Title: MPZL1 Myelin protein zero like 1 in Equus caballus

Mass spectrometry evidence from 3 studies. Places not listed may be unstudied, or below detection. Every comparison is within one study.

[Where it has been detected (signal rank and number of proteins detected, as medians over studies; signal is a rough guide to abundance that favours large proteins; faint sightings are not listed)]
- myofibroblasts: no. 1600 of 3200 (1 study)
- superficial digital flexor tendon: no. 2300 of 4600 (1 study)
- left atrium: no. 2000 of 3100 (1 study)
- deep digital flexor tendon: no. 2400 of 3900 (1 study)
- common digital extensor tendon: no. 2600 of 3800 (1 study)